## Upf1 – Regulator of nonsense transcripts 1, Rattus norvegicus [A0A0U1RS25]

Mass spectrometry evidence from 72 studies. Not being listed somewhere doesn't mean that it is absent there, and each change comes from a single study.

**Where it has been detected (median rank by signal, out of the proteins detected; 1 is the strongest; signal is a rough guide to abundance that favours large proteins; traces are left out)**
• primitive heart tube | #320 of 7100 (1 study)
• heart primordium | #330 of 7200 (1 study)
• RCS cells | #260 of 3400 (1 study)
• thymus | #360 of 3800 (1 study)
• INS-1 cells | #430 of 5000 (1 study)
• R28 cells | #490 of 4200 (1 study)
• INS-1E cells | #630 of 6300 (2 studies, 270 to 1000)
• astrocytes | #520 of 3700 (1 study)
• oligodendrocyte precursor cells | #540 of 3400 (1 study)
• prostate | #600 of 3900 (1 study)
• neurointermediate lobe of pituitary | #980 of 7000 (1 study)
• nucleus accumbens | #980 of 5900 (2 studies, 750 to 1200)
• spermatids | #840 of 4200 (1 study)
• kidney | #1100 of 7300 (3 studies, 1100 to 1800)
• spermatocytes | #890 of 4300 (1 study)
• NR8383 cells | #1100 of 6000 (1 study)
• right atrium | #1000 of 5700 (1 study)
• cardiomyocyte-neuron co-culture | #680 of 2500 (1 study)
• left atrium | #1100 of 5600 (1 study)
• testis | #970 of 4400 (2 studies, 620 to 1300)
• left ventricle | #1100 of 5400 (1 study)
• right ventricle | #1100 of 5300 (1 study)
• medial amygdala | #1000 of 4500 (1 study)
• cardiomyocytes | #980 of 4000 (3 studies, 600 to 1900)
• ovary | #770 of 2400 (1 study)
• liver | #990 of 3700 (7 studies, 280 to 1700)
• cortical neurons | #950 of 3300 (2 studies, 780 to 1100)
• PC12 cells | #1000 of 3700 (2 studies, 690 to 1400)
• medial prefrontal cortex | #1200 of 4500 (1 study)
• cardiac fibroblasts | #930 of 2800 (1 study)
• cultured neuronal cells | #1400 of 6300 (1 study)
• cochlea | #900 of 2000 (1 study)
• Sertoli cells | #1400 of 4400 (1 study)
• frontal cortex | #1600 of 5800 (2 studies, 500 to 2600)
• hippocampus | #1500 of 4800 (7 studies, 710 to 1900)
• lung | #1900 of 7600 (2 studies, 1200 to 2600)
• primary hepatocytes | #1000 of 2200 (1 study)
• spinal cord | #1900 of 6700 (2 studies, 600 to 3100)
• submandibular gland | #1600 of 4700 (1 study)
• heart left ventricle | #1400 of 3400 (3 studies, 1300 to 1500)
• bone marrow mesenchymal stromal cells | #2000 of 7300 (1 study)
• skeletal muscle | #1400 of 3400 (1 study)
• trigeminal ganglion | #1700 of 4800 (1 study)
• heart | #1700 of 4500 (6 studies, 890 to 2600)
• kidney tubules | #1900 of 5900 (1 study)
• glomerulus | #2100 of 6200 (1 study)
• neocortex | #1600 of 3300 (1 study)
• visual cortex | #1200 of 1900 (1 study)
• cerebellum molecular layer | #2100 of 5100 (1 study)
• atrial cardiomyocytes | #1900 of 4400 (1 study)
• cerebral cortex | #2100 of 3900 (1 study)
• brain | #2100 of 3900 (3 studies, 1500 to 2700)
• cerebellar white matter | #2500 of 4900 (1 study)

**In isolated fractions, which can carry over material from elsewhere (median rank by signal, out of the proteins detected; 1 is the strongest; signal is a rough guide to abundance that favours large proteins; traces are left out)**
• L6 myoblasts, membranes | #400 of 6200 (1 study)
• liver, microsomes | #510 of 5400 (1 study)
• frontal cortex, synaptosomes | #640 of 6700 (1 study)
• INS-1E cells, membranes | #910 of 9300 (1 study)
• INS-1E cells, nucleus | #940 of 9300 (1 study)
• INS-1E cells, cytoplasm | #1100 of 6800 (1 study)

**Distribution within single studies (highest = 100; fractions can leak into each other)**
• testis 100, kidney 58, lung 42, skeletal muscle 33

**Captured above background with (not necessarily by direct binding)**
• AKAP2 immunoprecipitation vs control IgG — anti-AKAP2 immunoprecipitations from primary rat cardiac fibroblasts — quantified only in AKAP2 IP (n=3)

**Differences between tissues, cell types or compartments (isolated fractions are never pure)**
• leg muscle vs kidney — Rattus norvegicus — 1.6× lower (n=4)
• testis vs kidney — Rattus norvegicus — 1.8× higher (n=4)
• testis vs liver — Rattus norvegicus — 1.9× higher (n=3)

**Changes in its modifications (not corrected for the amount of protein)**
• S1091 phosphorylation (F1LY19): aripiprazole vs untreated — differentiated rat L6 myotubes — 1.7× higher (n=4)
• S1091 phosphorylation (F1LY19): hyperosmotic stress vs untreated — differentiated rat L6 myotubes — 2.3× lower (n=3)
• S1094 phosphorylation (F1LY19): aripiprazole vs untreated — differentiated rat L6 myotubes — 1.8× higher (n=4)
• S1094 phosphorylation (F1LY19): hyperosmotic stress vs untreated — differentiated rat L6 myotubes — 2.5× lower (n=3)
• S1111 phosphorylation (F1LY19): hyperosmotic stress vs untreated — differentiated rat L6 myotubes — 2.1× lower (n=3)